# fra (Frazzled, isoform C) in Drosophila melanogaster

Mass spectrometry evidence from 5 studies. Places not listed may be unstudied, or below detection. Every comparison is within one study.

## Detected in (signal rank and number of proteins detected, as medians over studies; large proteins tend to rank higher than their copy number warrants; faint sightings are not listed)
- S2R+ cells [no. 1600 of 4200 (1 study)]
- head [no. 1900 of 5800 (2 studies, 1100 to 2600)]
- prepupa [no. 2800 of 6900 (1 study)]
- larva [no. 2700 of 5000 (1 study)]

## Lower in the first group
- Drosophila S2R+ cells; Fl(2)d knockdown vs lacZ control knockdown: 2.4× (n=4)
- Drosophila S2R+ cells; Virilizer knockdown vs lacZ control knockdown: 4.5× (n=4)

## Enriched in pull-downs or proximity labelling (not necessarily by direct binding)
- streptavidin pull-downs of biotinylated proteins from flies with pan-neuronal expression of TurboID-Rab2; active TurboID-Rab2 Q65L vs inactive TurboID-Rab2 S20N: 3.7× (n=4)